## VIT_03s0088g01170 – Proline iminopeptidase in Vitis vinifera [D7T3J3]

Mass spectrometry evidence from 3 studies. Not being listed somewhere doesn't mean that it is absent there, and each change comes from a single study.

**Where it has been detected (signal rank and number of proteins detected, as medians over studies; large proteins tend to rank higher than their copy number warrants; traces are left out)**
- berry mesocarp; no. 430 of 1400 (1 study)
- berry skin (Vitis vinifera with Vitis labrusca); no. 520 of 820 (1 study)
- leaf petiole; no. 1200 of 3900 (1 study)
- berry skin; no. 630 of 940 (1 study)
- berry skin (Vitis vinifera with Vitis berlandieri with Vitis riparia); no. 680 of 1000 (1 study)
- leaf; no. 1200 of 2900 (1 study)
- leaf petiole (Vitis vinifera with Grapevine red blotch virus); no. 1400 of 4000 (1 study)
- leaf (Vitis vinifera with Grapevine red blotch virus); no. 1300 of 3000 (1 study)

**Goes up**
- berry mesocarp of Niagara Rosada grapevine | veraison vs pre-veraison | 1.5x (n=3)